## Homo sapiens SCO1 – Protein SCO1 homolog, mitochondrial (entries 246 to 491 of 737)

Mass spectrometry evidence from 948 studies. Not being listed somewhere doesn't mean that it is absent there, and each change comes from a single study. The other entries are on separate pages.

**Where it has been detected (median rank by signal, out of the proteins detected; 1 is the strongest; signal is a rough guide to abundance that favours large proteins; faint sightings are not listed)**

- HCT116 cells — rank 2100 of 5700 (27 studies, middle half 1800 to 3100)
- Huh7 cells (Homo sapiens with SARS coronavirus) — rank 2200 of 6500 (1 study)
- dermal fibroblasts — rank 2000 of 5300 (8 studies, middle half 1900 to 2300)
- LNCaP AI cells — rank 2300 of 6700 (1 study)
- HCT-15 cells — rank 2100 of 5900 (2 studies, 1700 to 2600)
- placenta barrier model — rank 2300 of 7000 (1 study)
- liver metastasis — rank 2300 of 7000 (1 study)
- NCI-H838 cells — rank 1600 of 3100 (1 study)
- NB1 cells — rank 2500 of 8300 (2 studies, 2200 to 2900)
- hepatocyte spheroids — rank 1600 of 3200 (3 studies, 1500 to 1600)
- PNT1A cells — rank 2000 of 5300 (1 study)
- hepatic stellate cells — rank 2200 of 6400 (1 study)
- T cells — rank 1900 of 4400 (5 studies, 1400 to 2900)
- HEK293 Flp-In cells — rank 2600 of 8400 (1 study)
- pancreatic stellate cells — rank 1800 of 4200 (1 study)
- EOL-1 cells — rank 2100 of 5900 (1 study)
- vertebra — rank 2100 of 5700 (1 study)
- PC-3 cells — rank 2400 of 7200 (6 studies, 1000 to 3600)
- SaOS-2 cells — rank 2100 of 5400 (2 studies, 780 to 3400)
- NCI-H1650 cells — rank 1600 of 3300 (1 study)
- breast tumor — rank 2000 of 4700 (4 studies, 310 to 2900)
- colon — rank 1900 of 4400 (4 studies, 810 to 2600)
- BT-20 cells — rank 2200 of 6000 (2 studies, 1600 to 2800)
- peripheral blood AML blasts — rank 2100 of 5500 (1 study)
- HUVEC-CS cells — rank 2200 of 5900 (1 study)
- Calu-3 cells — rank 2500 of 7400 (2 studies, 2000 to 3000)
- UM-UC-3 cells — rank 2100 of 5200 (1 study)
- melanoma — rank 2500 of 7300 (3 studies, 2300 to 4800)
- T24 cells — rank 2300 of 6400 (2 studies, 1600 to 3000)
- OCI-AML3 cells — rank 2100 of 5200 (2 studies, 2000 to 2200)
- SW480 cells — rank 2400 of 6700 (8 studies, middle half 1700 to 3200)
- substantia nigra — rank 2000 of 5000 (2 studies, 910 to 3200)
- THP-1 cells (Homo sapiens with Semliki Forest virus) — rank 2000 of 4900 (1 study)
- pancreatic duct-like organoids — rank 1900 of 4200 (1 study)
- BJ fibroblasts — rank 1400 of 2500 (1 study)
- SiHa cells (Homo sapiens with Human papillomavirus type 16) — rank 1800 of 3900 (1 study)
- LPS141 cells — rank 2400 of 6600 (1 study)
- iPSC-derived midbrain dopaminergic neurons — rank 2400 of 6800 (2 studies, 1800 to 3000)
- K562 cells — rank 2400 of 7000 (11 studies, middle half 1800 to 3000)
- low-grade serous ovarian carcinoma cell lines — rank 2200 of 5500 (1 study)
- iPSC-derived cardiac cells — rank 2400 of 6800 (1 study)
- AML blasts — rank 2200 of 5800 (2 studies, 2100 to 2300)
- tumor pericytes — rank 2200 of 5600 (1 study)
- acute myeloid leukemia cells — rank 1900 of 4300 (1 study)
- CD4+ CAR-T cells — rank 2100 of 5100 (1 study)
- temporal artery — rank 1900 of 4200 (1 study)
- MOLM-13 cells — rank 2600 of 7600 (2 studies, 2400 to 2800)
- MKN cells — rank 1400 of 2200 (1 study)
- sperm — rank 2500 of 6800 (2 studies, 2200 to 2700)
- podocytes — rank 1500 of 2400 (1 study)
- MDA-MB-415 cells — rank 1900 of 4000 (1 study)
- platelets — rank 1800 of 3500 (2 studies)
- PL-21 cells — rank 2300 of 5700 (1 study)
- cardiac fibroblasts — rank 1900 of 3900 (1 study)
- HPNE cells — rank 2100 of 4900 (1 study)
- cervical squamous cell carcinoma cells — rank 2400 of 6300 (1 study)
- femoral artery — rank 1800 of 3600 (1 study)
- ACHN cells — rank 1800 of 3400 (1 study)
- bone marrow mesenchymal stem cells — rank 2200 of 5500 (2 studies, 2200 to 2300)
- RPE1 cells — rank 2000 of 4600 (3 studies, 870 to 3000)
- ovarian tumor — rank 2600 of 7300 (3 studies, 1400 to 2900)
- SK-MEL-28 cells — rank 2500 of 7000 (2 studies, 1600 to 3400)
- esophagus — rank 2300 of 5900 (2 studies, 1600 to 3100)
- stem cell-derived cardiomyocyte aggregates — rank 1900 of 4000 (1 study)
- HSMM-C3 cells — rank 1900 of 4100 (1 study)
- pluripotent stem cells — rank 2300 of 5600 (1 study)
- intestinal organoid monolayers (Homo sapiens with microbial community) — rank 2400 of 6300 (1 study)
- TT cells — rank 2700 of 8100 (1 study)
- MEG-01 cells — rank 2600 of 7300 (2 studies, 2500 to 2700)
- iPSC-derived myoblasts — rank 2300 of 5700 (1 study)
- hematopoietic stem cells — rank 1800 of 3500 (1 study)
- bladder cancer cell lines — rank 2100 of 4900 (1 study)
- WM-266-4 cells — rank 1500 of 2500 (1 study)
- exocrine pancreas parenchyma — rank 2400 of 5900 (1 study)
- ileum — rank 1800 of 3500 (1 study)
- BeWo b30 cells — rank 2000 of 4000 (1 study)
- H226 cells — rank 1700 of 3100 (1 study)
- NUGC cells — rank 1500 of 2200 (1 study)
- fibroblasts — rank 2600 of 6800 (5 studies, 1600 to 3900)
- Calu-3 cells (Homo sapiens with Severe acute respiratory syndrome coronavirus 2) — rank 2700 of 7400 (4 studies, 1900 to 5100)
- Kasumi-1 cells — rank 2200 of 5200 (2 studies, 1100 to 3400)
- KM12 cells — rank 2300 of 5500 (2 studies, 1800 to 2800)
- embryonic stem cells — rank 2600 of 7100 (6 studies, 670 to 3400)
- HT-1080 cells — rank 2200 of 5000 (5 studies, 1200 to 2800)
- U251 cells — rank 2300 of 5400 (3 studies, 1900 to 3000)
- A-498 cells — rank 2300 of 5300 (2 studies, 2100 to 2500)
- HL-60 cells — rank 2300 of 5400 (3 studies, 1500 to 2600)
- skull — rank 2300 of 5100 (1 study)
- RS4;11 cells — rank 2400 of 5800 (1 study)
- pancreatic neuroendocrine neoplasm — rank 2600 of 7000 (1 study)
- cerebellum — rank 1900 of 3500 (4 studies, 1400 to 2300)
- KMS-34 cells — rank 2200 of 4700 (1 study)
- HFE145 cells — rank 1600 of 2400 (1 study)
- T-ALL cells — rank 2200 of 4800 (2 studies, 600 to 3800)
- Caco-2 cells — rank 2200 of 4900 (6 studies, 880 to 3700)
- HMy2.C1R cells — rank 2800 of 7700 (1 study)
- H1688 cells — rank 1500 of 2200 (1 study)
- bronchial epithelial cells (Homo sapiens with Severe acute respiratory syndrome-related coronavirus) — rank 2400 of 5400 (1 study)
- H4 cells — rank 2300 of 5100 (1 study)
- renal proximal tubular epithelial cells (Homo sapiens with BK polyomavirus) — rank 2600 of 6400 (1 study)
- HMEC-1 cells — rank 1900 of 3300 (1 study)
- OE19 cells — rank 1800 of 3200 (1 study)
- differentiated neural progenitor cells — rank 2500 of 5900 (1 study)
- A1847 cells — rank 2100 of 4400 (1 study)
- MAST109 cells — rank 3000 of 8700 (1 study)
- U937 cells — rank 2500 of 5800 (5 studies, 2000 to 3800)
- T-REx-293 cells — rank 2700 of 7100 (2 studies, 1900 to 3600)
- glioblastoma cells — rank 2600 of 6400 (3 studies, 1600 to 3400)
- bronchial epithelial cells (Homo sapiens with Severe acute respiratory syndrome coronavirus 2) — rank 2400 of 5400 (1 study)
- A549-hACE2 cells — rank 2700 of 6700 (1 study)
- NB4 cells — rank 2500 of 6000 (1 study)
- cortical organoids — rank 2600 of 6100 (1 study)
- osteoblasts — rank 2800 of 7100 (1 study)
- A431 cells — rank 2900 of 7900 (3 studies, 1900 to 3100)
- synovial fibroblasts — rank 2500 of 6000 (1 study)
- A549-hACE2 cells (Homo sapiens with Severe acute respiratory syndrome coronavirus 2) — rank 2700 of 6700 (1 study)
- cardiac endothelial cells — rank 3000 of 8400 (1 study)
- foreskin fibroblasts — rank 2000 of 3700 (2 studies, 1100 to 2900)
- bronchial epithelial cells — rank 2400 of 5500 (1 study)
- renal proximal tubular epithelial cells — rank 2600 of 6400 (1 study)
- head and neck squamous cell carcinoma tumor — rank 3200 of 9200 (1 study)
- iPSC-derived retinal pigment epithelium — rank 2900 of 7600 (1 study)
- paraganglioma — rank 2000 of 3500 (1 study)
- MDA-MB-231 cells — rank 2400 of 5000 (22 studies, middle half 1700 to 2900)
- OCI-AML5 cells — rank 2600 of 5900 (1 study)
- CD34+ hematopoietic stem/progenitor cells — rank 2800 of 7000 (1 study)
- pelvis — rank 2500 of 5400 (1 study)
- dentate gyrus — rank 2300 of 4900 (1 study)
- IGROV1 cells — rank 2400 of 5200 (1 study)
- glioblastoma primary cells — rank 1900 of 3200 (1 study)
- pancreatic ductal adenocarcinoma xenograft (Homo sapiens with Mus musculus) — rank 1800 of 2800 (1 study)
- colorectal tumor — rank 2600 of 6100 (3 studies, 1100 to 3500)
- valve interstitial cells — rank 2900 of 7600 (1 study)
- HCC1937 cells — rank 2100 of 4100 (1 study)
- kidney endothelial cells — rank 3100 of 8500 (1 study)
- LUHMES cells — rank 2300 of 4700 (2 studies, 990 to 3600)
- UT-7 cells — rank 2600 of 5900 (1 study)
- Ramos cells — rank 2500 of 5500 (4 studies, 360 to 3000)
- iPSC-derived astrocytes — rank 2800 of 6800 (4 studies, 1900 to 3400)
- memory T cells — rank 2500 of 5500 (1 study)
- pancreatic tumor — rank 3000 of 7600 (3 studies, 1700 to 4000)
- lung adenocarcinoma cells — rank 2900 of 7100 (2 studies, 1000 to 4700)
- 2102Ep cells — rank 1900 of 3200 (1 study)
- PSN1 cells — rank 3200 of 8900 (1 study)
- peripheral blood leukemia cells — rank 2600 of 5600 (3 studies, 1900 to 3200)
- brain — rank 2400 of 5100 (3 studies, 1900 to 3100)
- SW48 cells — rank 2000 of 3400 (1 study)
- LS174T cells — rank 2300 of 4700 (2 studies, 2300 to 2400)
- luminal progenitor cells — rank 2600 of 5800 (1 study)
- placental villi (Homo sapiens with Zika virus) — rank 1900 of 3200 (1 study)
- choroid plexus organoids — rank 2700 of 6300 (1 study)
- HFF-1 cells — rank 2500 of 5400 (3 studies, 1900 to 2500)
- PEER cells — rank 2000 of 3400 (1 study)
- lung endothelial cells — rank 3200 of 8500 (1 study)
- MOLT-16 cells — rank 2000 of 3400 (1 study)
- bone marrow mesenchymal stromal cells — rank 2400 of 4800 (2 studies, 2000 to 2800)
- Ewing sarcoma xenograft tumors (Homo sapiens with Mus musculus) — rank 2600 of 5600 (1 study)
- 451Lu cells — rank 2200 of 4000 (1 study)
- ME-1 cells — rank 2600 of 5800 (1 study)
- U2OS cells — rank 2500 of 5200 (14 studies, middle half 2200 to 3200)
- SK-HEP-1 cells — rank 2100 of 3600 (1 study)
- kidney tubular epithelial cells — rank 3300 of 9200 (1 study)
- EA.hy926 cells — rank 3100 of 7900 (2 studies, 2000 to 4100)
- H9 embryonic stem cells — rank 2300 of 4600 (1 study)
- stem cell-derived cerebral organoids — rank 2600 of 5600 (1 study)
- hippocampus — rank 2300 of 4200 (3 studies, 1800 to 2800)
- brown adipocytes — rank 1900 of 3100 (1 study)
- OVCAR-3 cells — rank 3300 of 8700 (2 studies, 2500 to 4000)
- P12-ICHIKAWA cells — rank 2000 of 3300 (1 study)
- naive T cells — rank 2600 of 5400 (1 study)
- iPSC-derived astrocytes (Homo sapiens with JC polyomavirus) — rank 3100 of 7600 (1 study)
- MDA-MB-468 cells — rank 2900 of 6700 (3 studies, 2600 to 4300)
- Ishikawa cells — rank 2600 of 5400 (2 studies)
- aortic endothelial cells — rank 2800 of 6100 (2 studies, 2400 to 3200)
- chronic lymphocytic leukemia cells — rank 2200 of 3800 (3 studies, 1900 to 2300)
- midbrain organoids — rank 2800 of 6300 (1 study)
- pheochromocytoma cells — rank 2200 of 3600 (1 study)
- Caco-2 cells (Homo sapiens with Severe acute respiratory syndrome coronavirus 2) — rank 2800 of 5900 (2 studies, 2000 to 3500)
- conventional CD4+ T cells — rank 2000 of 3000 (1 study)
- HFF-1 cells (Homo sapiens with Human betaherpesvirus 5) — rank 2600 of 5100 (1 study)
- brain microvascular endothelial cells — rank 2500 of 4900 (5 studies, 2200 to 2800)
- cerebral organoids — rank 2900 of 6500 (6 studies, 2100 to 4500)
- UPMM2 cells — rank 2000 of 3000 (1 study)
- patient-derived glioblastoma cells — rank 2300 of 4100 (1 study)
- HK-2 cells (Homo sapiens with Severe acute respiratory syndrome coronavirus 2) — rank 2400 of 4300 (1 study)
- blood outgrowth endothelial cells — rank 3300 of 8300 (1 study)
- N/TERT keratinocytes — rank 2500 of 4700 (1 study)
- ML-2 cells — rank 2800 of 5800 (1 study)
- AC16 cells — rank 2900 of 6500 (2 studies, 1800 to 4100)
- liver endothelial cells — rank 3400 of 8400 (1 study)
- brain endothelial cells — rank 3400 of 8500 (1 study)
- MM.1S cells — rank 2800 of 5600 (8 studies, middle half 1900 to 3500)
- NCI-H660 cells — rank 3600 of 9500 (1 study)
- THP-1 cells — rank 2900 of 6100 (8 studies, middle half 2100 to 3400)
- macrophages — rank 2300 of 3600 (2 studies, 2200 to 2300)
- MRC-5 cells — rank 2200 of 3600 (2 studies, 500 to 4000)
- premotor cortex — rank 2300 of 3700 (1 study)
- induced regulatory T cells — rank 2200 of 3500 (1 study)
- KARPAS-45 cells — rank 2200 of 3400 (1 study)
- lentoid bodies — rank 3500 of 8700 (1 study)
- myoblasts (Homo sapiens with Zika virus) — rank 2200 of 3300 (1 study)
- brainstem — rank 2400 of 4000 (1 study)
- oral squamous cell carcinoma — rank 2600 of 4600 (1 study)
- SK-MEL-239 cells — rank 2600 of 4700 (1 study)
- SKOV3-IP1 cells — rank 3000 of 6300 (1 study)
- iPSC-derived neurons — rank 3300 of 7500 (4 studies, 2000 to 3600)
- activated CD4+ T cells — rank 2300 of 3400 (1 study)
- OV231 cells — rank 3300 of 7200 (1 study)
- U1 cells (Homo sapiens with Human immunodeficiency virus 1) — rank 3100 of 6400 (1 study)
- regulatory T cells — rank 2100 of 3100 (1 study)
- ES-2 cells — rank 2700 of 4800 (1 study)
- pelvis bone marrow — rank 2900 of 5500 (1 study)
- PLB-985 cells — rank 3000 of 5900 (1 study)
- SK-N-BE(2) cells — rank 3200 of 6600 (2 studies, 2800 to 3600)
- GAMG cells — rank 3400 of 7400 (1 study)
- CD34+ bone marrow cells — rank 2500 of 4100 (1 study)
- endothelial cells — rank 2600 of 4300 (1 study)
- induced neurons — rank 3400 of 7600 (3 studies, 2100 to 4000)
- SK-OV-3 cells — rank 2700 of 4800 (1 study)
- skeletal muscle myotubes — rank 2300 of 3600 (1 study)
- neural stem cells — rank 3600 of 8400 (2 studies, 3500 to 3800)
- CHME3 cells — rank 2400 of 3800 (1 study)
- brain organoids (Homo sapiens with Oropouche virus) — rank 2900 of 5200 (1 study)
- cholangiocytes — rank 3400 of 7500 (1 study)
- PEO1 cells — rank 3200 of 6300 (1 study)
- SUM159PT cells — rank 3000 of 5500 (3 studies, 2200 to 3800)
- HepAD38 cells — rank 2700 of 4400 (1 study)
- WM239A cells — rank 3400 of 7200 (1 study)
- OVSAHO cells — rank 2800 of 5000 (1 study)
- RPMI-8226 cells — rank 3200 of 6200 (2 studies, 2700 to 3700)
- A549 cells (Homo sapiens with Severe acute respiratory syndrome coronavirus 2) — rank 2800 of 4500 (3 studies, 1600 to 3200)
- hippocampal graft (Homo sapiens with Mus musculus) — rank 3600 of 7600 (1 study)
- thoracic aorta — rank 3400 of 6800 (1 study)
- CD4+CCR6+ T cells — rank 2900 of 5000 (1 study)
- umbilical vein endothelial cells — rank 3200 of 5900 (2 studies, 2300 to 4100)
- tonsil — rank 2900 of 5000 (1 study)
- AC16 cells (Homo sapiens with Severe acute respiratory syndrome coronavirus 2) — rank 2700 of 4400 (1 study)
- SK-N-BE(2) cells (Homo sapiens with Human alphaherpesvirus 3) — rank 3100 of 5600 (1 study)
- HCCLM3 cells — rank 3200 of 5800 (1 study)
- germinal vesicle oocytes — rank 3200 of 6000 (1 study)
- mammary epithelial and breast cancer cell lines — rank 2700 of 4300 (1 study)
- CuFi-5 cells — rank 2500 of 3700 (1 study)
- MM6 cells — rank 3200 of 5900 (1 study)
- SKM-1 cells — rank 3200 of 6000 (1 study)
- skin organoid epidermis — rank 3500 of 7100 (1 study)
- right atrial appendage — rank 2700 of 3900 (1 study)